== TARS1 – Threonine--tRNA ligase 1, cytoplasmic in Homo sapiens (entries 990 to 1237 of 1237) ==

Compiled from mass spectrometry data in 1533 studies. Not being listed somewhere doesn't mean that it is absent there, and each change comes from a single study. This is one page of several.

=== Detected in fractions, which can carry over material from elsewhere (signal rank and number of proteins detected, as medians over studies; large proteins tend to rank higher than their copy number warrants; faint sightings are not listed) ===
AGS cells, extracellular vesicles (Homo sapiens with Helicobacter pylori) | no. 430 of 1600 (1 study)
ARPE-19 cells, early endosomes | no. 560 of 2600 (1 study)
HepG2 cells, mitochondria | no. 460 of 1700 (1 study)
platelets, secretome | no. 490 of 1900 (1 study)
HEK293T cells, extracellular vesicles | no. 550 of 2300 (4 studies, 490 to 580)
liver, low-speed pellet | no. 690 of 3600 (1 study)
breast fibroblasts, extracellular vesicles | no. 490 of 1900 (1 study)
fetal cortex cerebroids, insoluble extracellular matrix fraction | no. 570 of 2500 (1 study)
MIA PaCa-2 cells, membranes | no. 550 of 2300 (1 study)
NCI-H358 tumoroids, extracellular matrix extract | no. 580 of 2500 (1 study)
appendix, lysosome-enriched fraction | no. 530 of 2100 (1 study)
16HBE14o- cells, microvesicles | no. 720 of 3800 (1 study)
HCT116 cells, membranes | no. 720 of 3800 (1 study)
seminal plasma, extracellular vesicles | no. 570 of 2200 (1 study)
A549 cells, early endosomes (Homo sapiens with Influenza A virus) | no. 1100 of 7400 (1 study)
iPSC-derived astrocytes, extracellular vesicles | no. 750 of 3600 (1 study)
Caco-2 cells, culture medium | no. 580 of 2000 (1 study)
mesenchymal stromal cells, extracellular vesicles | no. 610 of 2200 (1 study)
THP-1 cells, culture medium | no. 580 of 2000 (1 study)
blood plasma, depleted of abundant proteins | no. 630 of 2200 (1 study)
iPSC-derived astrocytes, extracellular vesicles (Homo sapiens with JC polyomavirus) | no. 810 of 3600 (1 study)
MCF10A cells, extracellular vesicles | no. 610 of 2100 (1 study)
NLF cells, plasma membrane | no. 910 of 4300 (1 study)
neuroblastoma xenograft, plasma membrane | no. 920 of 4400 (1 study)
NB-EBC1 cells, plasma membrane | no. 980 of 5000 (1 study)
16HBE14o- cells, microvesicles (Homo sapiens with Mycobacteroides abscessus) | no. 940 of 4500 (1 study)
HEK293 cells, mitochondria | no. 1100 of 5600 (4 studies, 800 to 2100)
ARH-77 cells, cell surface | no. 710 of 2500 (1 study)
HEK293 cells, polysome fractions 9-10 | no. 760 of 2900 (1 study)
white matter, extracellular vesicles | no. 850 of 3500 (1 study)
MDA-MB-231 cells, nucleus | no. 990 of 4600 (1 study)
fetal cortex cerebroids, cellular CHAPS-soluble fraction | no. 760 of 2700 (1 study)
HEK293 cells, nucleoplasm | no. 940 of 4000 (1 study)
PC-3 cells, membranes | no. 1000 of 4600 (1 study)
U2OS cells, mitochondria-enriched membranes | no. 980 of 3900 (1 study)
induced pluripotent stem cells, mitochondria-enriched membranes | no. 900 of 3300 (1 study)
fibroblasts, organelles (Homo sapiens with Murine respirovirus) | no. 1300 of 6700 (1 study)
U2OS cells, nucleus | no. 910 of 3100 (1 study)
IMR-5 cells, plasma membrane | no. 1100 of 4500 (1 study)
SK-N-BE(2)-C cells, plasma membrane | no. 1200 of 4900 (1 study)
angular gyrus, sarkosyl-insoluble fraction | no. 1500 of 7500 (1 study)
fibroblasts, organelles | no. 1400 of 6700 (1 study)
glioblastoma cells, mitochondria-associated membranes | no. 1500 of 7500 (1 study)
liver, microsomes | no. 1100 of 3800 (1 study)
Huh7 cells, nucleus | no. 1300 of 4200 (1 study)
iPSC-derived cardiac fibroblast matrix, decellularized extracellular matrix | no. 1600 of 5700 (1 study)

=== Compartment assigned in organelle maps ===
cytosol | U2OS cells, HFFF2 cells, HEK293 cells, SGBS preadipocytes, THP-1 cells, iNeurons, HaCaT cells, iPSC-CMs, CFBE41o- cells, A549 cells
cytoplasm | MRC-5 cells, fibroblasts, liver, HCT116 cells

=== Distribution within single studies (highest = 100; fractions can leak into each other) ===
thyroid cancer cells 100, pleura cancer cell lines 99, kidney cancer cell lines 72, stomach cancer cell lines 66, down to bone cancer cell lines 29
BT-20 cells 100, HCC1419 cells 87, MDA-MB-157 cells 71, HCC1143 cells 67, down to MCF7 cells 46
induced pluripotent stem cells 100, cortical neurons 26, neural progenitor cells 22
induced pluripotent stem cells 100, foreskin fibroblasts 66, embryoid bodies 51
embryonic stem cells 100, foreskin fibroblasts 53, embryoid bodies 52
embryonic stem cells 100, embryoid bodies 54, foreskin fibroblasts 47
SUP-B15 cells cell surface 100, EBV B lymphoblastoid cells cell surface 87, RS4;11 cells cell surface 56, TOM-1 cells cell surface 53, down to KOPN-8 cells cell surface 34
OCI-AML3 cells 100, PLB-985 cells 91, PL-21 cells 87, MOLM-13 cells 84, down to Mono-Mac-6 cells 42
G-361 cells 100, A375 cells 83, SK-MEL-1 cells 68, SK-MEL-3 cells 59, down to RPMI-7951 cells 50
COR-L24 cells 100, KYSE-270 cells 73, SU.86.86 cells 41, TT cells 28
embryonic stem cells 100, 2102Ep cells 73, foreskin fibroblasts 42
MKN cells 100, NUGC cells 58, HFE cells 40
U2OS cells 100, HCT116 cells 81, HEK293T cells 64, RPE1 cells 56
SNU-182 cells 100, PH5CH hepatocytes 96, Hep3B cells 93, SNU-387 cells 75, down to HepG2 cells 45
A431 cells 100, NCI-H1975 cells 94, SK-MEL-147 cells 81, K562 cells 78, down to SK-MEL-2 cells 27
HPAC cells 100, SW1990 cells 61, PANC-1 cells 58, Panc 10.05 cells 46, down to MIA PaCa-2 cells 27
PH5CM-LTb1 cells 100, PH5CH-LTm cells 88, SNU-182 cells 72, PH5CH cells 69, down to HepG2 cells 32
GIN28 cells membranes 100, astrocytes membranes 96, GIN8 cells membranes 69, GIN31 cells membranes 34
PANC-1 cells 100, PANC-1 and stellate cell co-culture 96, pancreatic stellate cells 10
NIH:OVCAR-3 cells 100, KURAMOCHI cells 85, CaOV3 cells 81, ES-2 cells 60, down to IGROV1 cells 42
reticulocytes 100, bone marrow reticulocytes 74, red blood cells 3
fractions of neural stem cells: cytosol 100, whole 93, nucleus 34
fractions of HEK293T cells: whole 100, microsomes 70, REEP5-positive ER membrane vesicles 58
fractions of HEK293T cells: whole 100, microsomes 71, SEC61b-positive ER membrane vesicles 52

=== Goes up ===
ascending colon biopsies from pediatric patients; ulcerative colitis affected area vs control: 1.5x (n=30)
primary B cells isolated from human peripheral blood and cultured; EBV infection (2 days) vs uninfected: 1.5x (n=3)
primary B cells isolated from human peripheral blood and cultured; EBV infection (4 days) vs uninfected: 1.6x (n=3)
primary B cells isolated from human peripheral blood and cultured; EBV infection (7 days) vs uninfected: 1.6x (n=3)
primary B cells isolated from human peripheral blood and cultured; EBV infection (14 days) vs uninfected: 1.7x (n=3)
primary B cells isolated from human peripheral blood and cultured; EBV infection (28 days) vs uninfected: 1.8x (n=3)
surgically resected breast tissue from patients with triple-negative breast cancer; triple-negative breast tumor vs matched adjacent non-tumor tissue: 1.9x (n=9)
human Calu-3 cells; SARS-CoV-2 infection (24 h) vs mock: 1.8x (n=3)
primary chronic lymphocytic leukemia B cells from peripheral blood of patients, cultured ex vivo; 48 h after BCR stimulation vs before stimulation: 2.2x (n=6)
primary chronic lymphocytic leukemia B cells from peripheral blood of patients, cultured ex vivo; 96 h after BCR stimulation vs before stimulation: 2.2x (n=6)
pan-cytokeratin-positive keratinocytes laser-microdissected from FFPE skin biopsies of people; toxic epidermal necrolysis vs healthy skin: 1.6x (n=5)
culture medium of human HaCaT keratinocytes; V8 protease (24 h) vs vehicle control: 2.4x (n=5)
crude chromatin fraction of human HEK293 cells; heat shock vs control: 1.7x (n=3)
crude chromatin fraction of human HEK293 cells; heat shock followed by recovery vs control: 2x (n=3)
urea-soluble insoluble fraction of human HEK293 cells transfected with huntingtin exon 1 constructs; Httex1 72Q vs Httex1 16Q: 4.3x (n=3)
human HEK293T cells; MG132 vs DMSO in cysteine-free medium: 1.6x (n=4)
human Huh7 hepatoma cells; SARS-CoV infection (48 h) vs mock: 1.4x (n=3)
proliferative early-passage human IMR90 lung fibroblasts; serum starvation (0.01% FBS, 1 day) vs complete medium: 1.5x (n=3)
laser-microdissected inner epidermis (excluding stratum corneum) of human skin biopsies; lesional vs non-lesional skin of psoriasis patients: 1.7x (n=8)
laser-microdissected inner epidermis (excluding stratum corneum) of human skin biopsies; lesional psoriasis skin vs healthy control skin: 2x (n=8)
intestinal biopsies (ileum or colon) from newly diagnosed, treatment-naive patients and healthy controls; Crohn's disease vs healthy control: 1.6x (n=67)
macrophages differentiated from human induced pluripotent stem cells; IFNγ plus LPS (48 h) vs untreated: 1.8x (n=3)
macrophages differentiated from human induced pluripotent stem cells; IFNγ plus LPS vs IL-4 (48 h): 1.7x (n=3)
human K029A melanoma cells; chronic BRAF-inhibitor resistant vs parental, both DMSO-treated: 1.4x (n=3)
lysosomes isolated by Lyso-IP from human K562 CRISPRi cells (total lysosomal extract); ATP6V1E1 knockdown vs non-targeting control: 2.1x (n=3)
human LNCaP prostate cancer cells grown as 3D organoids in matrix; apalutamide-resistant vs parental: 1.6x (n=4)
surgically resected lung tissue from lung adenocarcinoma patients; lung adenocarcinoma vs matched adjacent normal lung: 1.7x (n=22)
human MCF7 breast cancer cells; miR-200c knockout vs wild type, both treated with 5 µM doxorubicin for 6 h: 1.8x (n=3)
single human MDA cells; fixed for 24 h (1) vs fresh: 1.5x (n=19)
human MDA-MB-231 breast cancer cells vs human MCF-10A breast epithelial cells; MDA-MB-231 triple-negative breast cancer cells vs non-tumorigenic MCF-10A cells: 2x (n=9)
human MDA-MB-435 cells; CPYPP (10 µM, 24 h) vs untreated: 1.6x (n=2)
human OMM2.5 uveal melanoma cells expressing Cas9 with a doxycycline-inducible CDS2 sgRNA; doxycycline-induced CDS2 knockout vs DMSO vehicle: 1.3x (n=3)
human induced pluripotent stem cell-derived retinal pigment epithelium monolayers; 12 h after enzymatic dissociation vs undissociated monolayer: 1.3x (n=3)
human induced pluripotent stem cell-derived retinal pigment epithelium monolayers; 48 h after enzymatic dissociation vs undissociated monolayer: 1.7x (n=3)
full-thickness skin biopsies from leg wounds of healthy older adults; 7 days after wounding vs 1 day after wounding: 1.3x (n=14)
human SNU475 hepatocarcinoma cells; PRDX6 knockout vs wild type: 1.6x (n=4)
sonicate fluid from arthroplasty components removed at revision surgery from people; periprosthetic joint infection vs non-infectious arthroplasty failure: 2.1x (n=24)
human SW620 colorectal adenocarcinoma cells vs human SW480 colorectal adenocarcinoma cells; SW620 vs SW480 cells: 1.5x (n=3)
human VL-17A cells (HepG2 derivative overexpressing alcohol dehydrogenase and CYP2E1); 100 mM ethanol for 48 h vs untreated: 1.5x (n=5)
human WERI-RB1 retinoblastoma cells; etoposide-resistant WERI-ETOR vs parental WERI-RB1: 1.5x (n=5)

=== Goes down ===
human 22Rv1 prostate cancer cells; PeS-9 (4 µM, 4 h) vs DMSO vehicle: 1.6x (n=3)
human 22Rv1 prostate cancer cells vs human RWPE-1 benign prostate epithelial cells; 22Rv1 prostate cancer cells vs benign RWPE-1 cells, both in MEM: 2.9x (n=3)
primary human brain astrocytes cultured from healthy cortical tissue; HIV-1 and SARS-CoV-2 co-infection vs mock: 1.3x (n=3)
human bone marrow-derived mesenchymal stromal cells expanded in culture; adipogenic differentiation (14 days) vs undifferentiated: 3x (n=5)
10-week cortical organoids differentiated from human induced pluripotent stem cells vs human induced pluripotent stem cells (UCLiOO017-A-1 line); cortical organoids (IDMA medium) vs undifferentiated iPSCs: 4.4x (n=3)
10-week cortical organoids differentiated from human induced pluripotent stem cells vs human induced pluripotent stem cells (UCLiOO017-A-1 line); cortical organoids (BrainPhys medium) vs undifferentiated iPSCs: 3.6x (n=3)
cultured human cells; STM METTL3 inhibitor vs DMSO: 1.3x (n=4)
human neocortex-derived neuroepithelial stem cell cultures; 30 days of differentiation vs undifferentiated stem cells: 2x (n=3)
human neocortex-derived neuroepithelial stem cell cultures; 60 days of differentiation vs undifferentiated stem cells: 2.2x (n=3)
human neocortex-derived neuroepithelial stem cell cultures; 90 days of differentiation vs undifferentiated stem cells: 2x (n=3)
human neocortex-derived neuroepithelial stem cell cultures; 120 days of differentiation vs undifferentiated stem cells: 2.2x (n=2)
embryoid bodies differentiated from human hi12 iPSCs vs human hi12 induced pluripotent stem cells; embryoid bodies vs iPSCs: 1.9x (n=3)
embryoid bodies differentiated from human H9 embryonic stem cells vs human H9 embryonic stem cells; embryoid body differentiation vs undifferentiated stem cells: 1.9x (n=3)
embryoid bodies differentiated from human HS980 embryonic stem cells vs human HS980 embryonic stem cells; embryoid body differentiation vs undifferentiated stem cells: 1.8x (n=3)
microdissected parenchymal regions of pancreas from pancreatic ductal adenocarcinoma patients; neoplastic parenchyma vs histologically healthy acinar parenchyma: 1.9x (n=9)
human HEK293T cells; chronic heat stress 39 °C for 4 days vs 37 °C, wild type: 1.6x (n=3)
human HEK293T cells; cPDS vs untreated: 1.5x (n=5)
human HFFF-TERT fibroblasts; MG132 (from 2 h after infection) vs no MG132, in vaccinia virus infection at 12 h: 1.3x (n=3)
human HMC3 microglial cells; Torin2 (24 h) vs DMSO: 1.5x (n=3)
induced hepatocytes differentiated from human iPSCs in culture vs human induced pluripotent stem cells; induced hepatocytes vs iPSCs, both control: 3.3x (n=5)
human hiPSC-derived Ngn2-induced neurons vs human hiPSCs; Ngn2-induced neurons (18 days) vs hiPSCs: 2.5x (n=2)
human iPSC-derived NGN2-induced glutamatergic neurons; differentiation time point 10 vs time point 1: 2.3x (n=2)
H9 human embryonic stem cells differentiating into induced neurons by NGN2 induction; day 2 vs day 0 of neuronal differentiation: 1.6x (n=2)
H9 human embryonic stem cells differentiating into induced neurons by NGN2 induction; day 4 vs day 0 of neuronal differentiation: 2.5x (n=2)
H9 human embryonic stem cells differentiating into induced neurons by NGN2 induction; day 6 vs day 0 of neuronal differentiation: 2.5x (n=2)
H9 human embryonic stem cells differentiating into induced neurons by NGN2 induction; day 8 vs day 0 of neuronal differentiation: 2.4x (n=2); this study has 2 more such comparisons
human iPSC-derived NGN2-induced glial-free excitatory neurons (igNeurons) differentiated from iPSCs; 9 days of differentiation vs undifferentiated iPSCs: 3.8x (n=3)
human iPSC-derived NGN2-induced glial-free excitatory neurons (igNeurons) differentiated from iPSCs; day 40 neurons vs undifferentiated iPSCs: 5.1x (n=3)
human iPSC-derived cells carrying doxycycline-inducible NGN2, cultured feeder-free; day 14 of neuronal induction vs undifferentiated iPSCs: 1.6x (n=3)
human induced pluripotent stem cells differentiated into keratinocytes in culture; day 17 of differentiation vs day 0: 1.6x (n=5)
human KOLF2.1J iPSCs differentiated into neurons in culture; day 3 of neuronal differentiation vs undifferentiated iPSCs: 2.3x (n=5)
human KOLF2.1J iPSCs differentiated into neurons in culture; day 7 of neuronal differentiation vs undifferentiated iPSCs: 2.3x (n=5)
human KOLF2.1J iPSCs differentiated into neurons in culture; day 10 of neuronal differentiation vs undifferentiated iPSCs: 2.1x (n=5)
human KOLF2.1J iPSCs differentiated into neurons in culture; day 14 of neuronal differentiation vs undifferentiated iPSCs: 2.2x (n=5); this study has 2 more such comparisons
human NGN3-inducible iPSC-derived neurons (NGN3m line) differentiated in culture; day 3 vs day 0 of doxycycline-induced NGN3 differentiation: 1.8x (n=3)
human NGN3-inducible iPSC-derived neurons (NGN3m line) differentiated in culture; day 5 vs day 0 of doxycycline-induced NGN3 differentiation: 2.5x (n=3)
human Ff-I01 iPSCs differentiated into hepatocyte-like cells in 2D culture; day 4 of differentiation vs day 0 iPSCs: 1.5x (n=2)
human Ff-I01 iPSCs differentiated into hepatocyte-like cells in 2D culture; day 7 of differentiation vs day 0 iPSCs: 4.2x (n=3)
human Ff-I01 iPSCs differentiated into hepatocyte-like cells in 2D culture; day 9 of differentiation vs day 0 iPSCs: 3.8x (n=3)
human Ff-I01 iPSCs differentiated into hepatocyte-like cells in 2D culture; day 11 of differentiation vs day 0 iPSCs: 5x (n=3); this study has 3 more such comparisons
immune cell-depleted cell pellets (tumor, hepatocyte and stromal cells) from liver tissue of patients with hepatocellular carcinoma; hepatocellular carcinoma tumor vs adjacent non-tumorous liver: 1.5x (n=29)
human MCF-7 breast cancer cells FACS-sorted from 3D spheroids; co-culture with neural progenitor cells vs spheroids alone: 1.3x (n=4)
human iPSC-derived patterned motor neurons; differentiation time point 10 vs time point 1: 2.1x (n=2)
neural progenitor cells differentiated from human induced pluripotent stem cells vs human induced pluripotent stem cells; neural progenitor cells vs pluripotent stem cells: 4.6x (n=6)
3D neural stem cell spheroids derived from human SBAD2 iPSCs by neural induction vs human SBAD2 induced pluripotent stem cells; day 21 neural stem cells vs day 0 iPSCs: 2.9x (n=5)
formalin-fixed paraffin-embedded pancreas tissue from people; acinar cell carcinoma vs normal: 1.8x (n=9)
formalin-fixed paraffin-embedded pancreas tissue from people; pancreatoblastoma vs normal: 2.2x (n=9)
formalin-fixed paraffin-embedded pancreas tissue from people; pancreatic ductal adenocarcinoma vs normal: 2.3x (n=9)
human PaTu-8902 pancreatic cancer cells; 5 uM brequinar (24 h) vs DMSO: 1.5x (n=3)
human PaTu-8902 pancreatic cancer cells; 500 nM brequinar (7 days) vs DMSO: 2.1x (n=3)
human PaTu-8902 pancreatic cancer cells; 5 uM brequinar (7 days) vs DMSO: 1.8x (n=3)
human PC3 prostate cancer cells vs human RWPE-1 benign prostate epithelial cells; PC3 prostate cancer cells vs benign RWPE-1 cells, both in MEM: 1.6x (n=3)
human erythrocytes isolated from peripheral blood vs human circulating reticulocytes isolated from peripheral blood; erythrocytes vs circulating reticulocytes: 25x (n=4)
human ReNcell neural stem cells differentiated into neurons; day 3 vs day 0 of neuronal induction, 2D culture: 1.5x (n=2)
human ReNcell neural stem cells differentiated into neurons; day 8 vs day 0 of neuronal induction, 2D culture: 1.5x (n=2)
human ReNcell neural stem cells differentiated into neurons; day 18 vs day 0 of neuronal induction, 2D culture: 1.5x (n=2)
human ReNcell neural stem cells differentiated into neurons; day 18 vs day 0 of neuronal induction, 3D culture: 1.6x (n=2)
human SH-SY5Y neuroblastoma cells; differentiated vs undifferentiated, wild type: 1.7x (n=3)
human SH-SY5Y neuroblastoma cells; retinoic acid in 10% FBS for 6 days vs undifferentiated: 1.7x (n=3)
human pluripotent stem cells differentiating into cerebral organoids; 4 days vs 0 min of differentiation: 1.9x (n=4)
human pluripotent stem cells differentiating into cerebral organoids; 8 days vs 0 min of differentiation: 1.9x (n=4)
PMA-differentiated human THP-1 macrophages vs human THP-1 cells; PMA-differentiated M0 macrophages vs undifferentiated THP-1 monocytes: 2.5x (n=3)

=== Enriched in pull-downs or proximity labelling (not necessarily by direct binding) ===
anti-FLAG pull-downs from human 293 cells transfected with FLAG-AK2 vs anti-FLAG pull-downs from human 293 cells transfected with empty vector; FLAG-AK2 pull-down vs empty vector pull-down, both SDA crosslinked in cells: 2.1x (n=3)
immunoprecipitates from human chronic lymphocytic leukemia cells vs immunoprecipitates from human B-cell lysates; TCL1A antibody pull-down vs IgG isotype control: quantified only in CLL TCL1A IP (n=3)
anti-HA pull-downs from cultured human cells; NDUFAF5-HA pull-down vs mock: quantified only in NDUFAF5-HA (n=5)
BioID proximity-labeling pull-downs from human Flp-In T-REx 293 cells; BirA-ADAR1 p110 EAA mutant vs BirA-GFP, untreated: quantified only in p110 EAA untreated (n=3)
His-PARP10 pull-downs from human HCT116 cell lysate; PARP10 pull-down vs control pull-down: 3x (n=4)
streptavidin pull-downs of biotinylated proteins from human HEK293 cells; APEX2-CFTR WT pull-down vs non-transfected cells: 8.6x (n=3)
APEX2 proximity-labelling streptavidin pull-downs from human HEK293 Flp-In T-REx cells; APEX2-ULK1 vs APEX2 alone, both with non-targeting siRNA: 4.2x (n=3)
APEX2 proximity-labelling streptavidin pull-downs from human HEK293 Flp-In T-REx cells; APEX2-ULK1 vs APEX2 alone, both with FIP200 siRNA: 3.2x (n=3)
anti-FLAG pull-downs from human HEK-293 cells; MAGOH-Δ37 pull-down vs anti-FLAG control: quantified only in MAGOH-Δ37 (n=3)
pull-downs with recombinant K57A-Rlig1 from lysates of human HEK293 Rlig1-knockout cells vs pull-downs with beads alone from lysates of human HEK293 Rlig1-knockout cells; K57A-Rlig1 pull-down vs bead control, unstressed cells: 7.9x (n=3)
pull-downs with recombinant AMP-Rlig1 from lysates of human HEK293 Rlig1-knockout cells vs pull-downs with beads alone from lysates of human HEK293 Rlig1-knockout cells; AMP-Rlig1 pull-down vs bead control, menadione-treated cells: 3.6x (n=3)
pull-downs with recombinant K57A-Rlig1 from lysates of human HEK293 Rlig1-knockout cells vs pull-downs with beads alone from lysates of human HEK293 Rlig1-knockout cells; K57A-Rlig1 pull-down vs bead control, menadione-treated cells: 4.2x (n=3)
human 293T cells expressing APEX2 alone or APEX2-tagged ER exit site components; APEX2-SEC12 vs APEX2 alone, in parental cells: 3.6x (n=4)
human 293T cells expressing APEX2 alone or APEX2-tagged ER exit site components; APEX2-SEC13 vs APEX2 alone, in parental cells: 3.9x (n=4)
human 293T cells expressing APEX2 alone or APEX2-tagged ER exit site components; APEX2-SEC23B vs APEX2 alone, in parental cells: 3x (n=4)
human 293T cells expressing APEX2 alone or APEX2-tagged ER exit site components; APEX2-SEC24A vs APEX2 alone, in parental cells: 2.8x (n=4); this study has 8 more such comparisons
anti-HA pull-downs from human HEK293T AIFM1 knockout cells; AIFM1-HA pull-down vs mock: 3.4x (n=4)
anti-Flag pull-downs from human HEK293T cells; Flag-p62 pull-down vs empty vector pull-down: 21x (n=3)
streptavidin pull-downs of biotinylated proteins from human Jurkat T cells; Kv1.3-TurboID fusion pull-down vs non-TurboID control pull-down: 2.1x (n=3)
lung tumor tissue of non-small cell lung cancer patients; probe-labelled vs no-probe control, in tumor tissue: 5.4x (n=10)
anti-ISG15 immunoprecipitates from human MDA-MB-231 breast cancer cells; ISG15 pull-down in wild-type vs UBE2L6 (UBC8) knockout cells: quantified only in wild type (n=2)
streptavidin pull-downs of biotin-phenol labelled proteins from human MDA-MB-231 SRC Y530F cells expressing doxycycline-induced APEX2 fusions; APEX2-FLAG-cortactin vs APEX2-FLAG alone: 2.6x (n=3)
streptavidin pull-downs from patient-derived glioblastoma culture U3047MG; endocytosed biotinylated capture vs control capture, hypoxia: 3.2x (n=3)
anti-ITM2B immunoprecipitates from post-mortem human retina; mouse anti-ITM2B pull-down vs mouse IgG control: 18x (n=3, technical repeats)
biotin-neutravidin enrichments of photo-crosslinked, clicked proteins from human SJSA-1 osteosarcoma cells; probe PP-2 vs parent compound without probe: quantified only in probe (n=4)
APEX2 proximity-labelling streptavidin pull-downs from human U2OS Flp-In T-REx cells expressing mitochondria-anchored FRB-FIS1; APEX2-ULK1 wild type vs APEX2 alone, both tethered to mitochondria: 3.9x (n=3)

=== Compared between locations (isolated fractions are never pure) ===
Homo sapiens; embryonal carcinoma cells vs foreskin fibroblasts: 1.8x higher (n=3)
Homo sapiens A549 cells; late vs early endosomes, infected without amphotericin B: 1.5x higher (n=3)
extracellular vesicles isolated by density gradient from postmortem brain tissue of individuals with Alzheimer's disease; density fraction 4 (endo-lysosomal-enriched EVs) vs fraction 1 (plasma membrane-enriched EVs): 1.6x lower (n=8)
Homo sapiens CD4+ T cells; nucleus vs cytosol, resting cells: 3.7x lower (n=3)
Homo sapiens CD4+ T cells; membrane/organelle fraction vs cytosol, resting cells: 3.3x lower (n=3)
cortical brain tissue of healthy adult humans; isolated cerebral vessels vs bulk cortical tissue: 2.9x lower (n=4)
Homo sapiens cultured cells; nucleus vs cytoplasm in mock-infected cells: 6.4x lower (n=4)
Homo sapiens; embryonic stem cells vs foreskin fibroblasts: 2.3x higher (n=3)
Homo sapiens; fibroblasts vs embryonic stem cells: 3.4x lower (n=3)
Homo sapiens; foreskin fibroblasts vs H9 embryonic stem cells: 1.9x lower (n=3)
Homo sapiens; foreskin fibroblasts vs HS980 embryonic stem cells: 2.1x lower (n=3)
Homo sapiens foreskin fibroblasts; nuclear vs cytoplasmic fraction, mock-infected: 9.1x lower (n=3)
Homo sapiens HEK293F cells; nuclear fraction vs cytoplasmic fraction: 11x lower (n=4)
human HEK293T cells expressing cleavable epitope-tagged REEP5; microsomes vs cell lysate: 1.5x lower (n=3)
human HEK293T cells expressing cleavable epitope-tagged SEC61b; microsomes vs cell lysate: 1.5x lower (n=3)
Homo sapiens; HepG2 cells vs PH5CH hepatocytes: 2.2x lower (n=3)
Homo sapiens; HLE cells vs PH5CH hepatocytes: 1.8x lower (n=3)
Homo sapiens; Huh-7 Lunet hepatoma cells vs HEK293 cells: 2.3x lower (n=4)
Homo sapiens; KURAMOCHI vs OVSAHO cells: 1.5x higher (n=6)
Homo sapiens; liver sinusoidal endothelial cells vs hepatocytes: 1.7x higher (n=3)
Homo sapiens; MCF-7 vs HEK293 cells: 2.9x lower (n=3)
extracellular vesicles from human MDA-MB-231 breast cancer cells; MoVes vs small EVs: 1.9x higher (n=3)
human neural stem cells; nucleus vs whole cell input: 2.3x lower (n=4)
human neural stem cells; nucleus vs cytosol: 2.8x lower (n=4)
Homo sapiens; hSYN1::dTomato+ neurons vs SOX2::EGFP+ progenitors at day 40: 1.4x lower (n=3)
Homo sapiens; hSYN1::dTomato+ neurons vs SOX2::EGFP+ progenitors at day 90: 1.3x lower (n=3)
Homo sapiens; hSYN1::dTomato+ neurons vs SOX2::EGFP+ progenitors at day 120: 1.3x lower (n=3)
Homo sapiens; PC3 vs 22RV1 cells, both vehicle controls in full medium: 4x higher (n=2)
Homo sapiens; SCC-25 cells vs HSC-6 cells: 1.6x lower (n=3)
human SW480 colorectal cancer cells; small extracellular vesicles vs cell lysate: 2.3x lower (n=3)
human SW480 colorectal cancer cells; large extracellular vesicles vs cell lysate: 1.8x lower (n=3)
human SW620 colorectal cancer cells; small extracellular vesicles vs cell lysate: 2x lower (n=3)
Homo sapiens; fibroblast-like synoviocytes vs mesenchymal stromal cells: 2.1x lower (n=5)

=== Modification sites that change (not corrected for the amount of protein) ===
K26 acetylation (P26639): human HAP1 cells; HDAC3 knockout with catalytically inactive HDAC3 vs wild type: 1.6x lower (n=3)
K583 acetylation (P26639): human HAP1 cells; HDAC3 knockout with catalytically inactive HDAC3 vs wild type: 1.4x lower (n=3)
K660 acetylation (P26639): human HAP1 cells; HDAC3 knockout with catalytically inactive HDAC3 vs wild type: 1.4x lower (n=3)
S10 phosphorylation (P26639): human PANC-1 pancreatic carcinoma cells; vvDD-IL2 vaccinia virus infection vs mock: 1.9x higher (n=4)
S39 phosphorylation (P26639): human DLD-1 cells; 10% serum (10 min) vs untreated: 1.9x lower (n=4)
S70 phosphorylation (P26639): human retinal pigment epithelial cells; okadaic acid vs untreated: 1.5x higher (n=3)
S8 phosphorylation (P26639): human retinal pigment epithelial cells; USP7 inhibitor (2 h) vs untreated: 1.3x lower (n=3)
S8 phosphorylation (P26639): human retinal pigment epithelial cells; USP7 inhibitor (4 h) vs untreated: 1.5x lower (n=2)
S8 phosphorylation (P26639): human RPE-1 retinal pigment epithelial cells; DYRK1A(WT)-SFB overexpression vs parental: 2.5x lower (n=4)
S8 phosphorylation (P26639): human pluripotent stem cells differentiating into cerebral organoids; 4 days vs 0 min of differentiation: 2.3x lower (n=4)
S8 phosphorylation (P26639): human pluripotent stem cells differentiating into cerebral organoids; 8 days vs 0 min of differentiation: 2.4x lower (n=4)
Y284 phosphotyrosine (P26639): human TMD8 lymphoma cells expressing BTK; pirtobrutinib vs DMSO in wild-type BTK cells: 2.1x lower (n=2)
Y284 phosphotyrosine (P26639): human TMD8 lymphoma cells expressing BTK; pirtobrutinib vs DMSO in BTK L528W cells: 3.5x lower (n=3)
Y298 phosphotyrosine (P26639): human TMD8 lymphoma cells expressing BTK; pirtobrutinib vs DMSO in BTK L528W cells: 1.8x lower (n=3)
Y298 tyrosine phosphorylation (P26639): human TMD8 B-cell lymphoma cells expressing analog-sensitive CSK-T266G; 3-IB-PP1 (120 min) vs DMSO: 1.5x higher (n=2)